## Sus scrofa DMXL1 – Dmx like 1 [A0A286ZTL2]

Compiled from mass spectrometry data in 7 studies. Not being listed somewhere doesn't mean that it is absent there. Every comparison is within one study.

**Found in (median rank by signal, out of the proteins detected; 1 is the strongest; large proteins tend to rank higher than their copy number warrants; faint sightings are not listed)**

* cecum; #1500 of 3500 (1 study)
* kidney; #1500 of 3300 (1 study)
* caudate nucleus; #2200 of 5100 (1 study)
* proximal colon; #1900 of 3500 (1 study)
* cerebral cortex; #2200 of 4600 (1 study)
* left atrium; #2900 of 5200 (1 study)
* anterior pituitary cells; #3400 of 6400 (1 study)
* right atrium; #3100 of 5200 (1 study)
* left ventricle; #3100 of 5000 (1 study)
* pancreatic ductal organoids; #4200 of 8300 (1 study)
* right ventricle; #3400 of 5000 (1 study)
* pancreas; #4100 of 6000 (1 study)